## EH domain containing 4 (EHD4) in Oryctolagus cuniculus

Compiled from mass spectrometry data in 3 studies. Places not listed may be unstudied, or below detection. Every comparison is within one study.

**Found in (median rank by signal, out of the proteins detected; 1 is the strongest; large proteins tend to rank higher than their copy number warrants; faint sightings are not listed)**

• heart left ventricle — no. 290 of 4300 (1 study)
• seminal plasma — no. 150 of 460 (1 study)

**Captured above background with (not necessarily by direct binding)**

• Atp5 presequence-DHFR pull-down vs DHFR alone, in anti-DHFR immunoprecipitates from rabbit reticulocyte lysate containing in vitro synthesized DHFR: quantified only in Atp5-DHFR (n=3)
• Su9 presequence-DHFR pull-down vs DHFR alone, in anti-DHFR immunoprecipitates from rabbit reticulocyte lysate containing in vitro synthesized DHFR: quantified only in Su9-DHFR (n=3)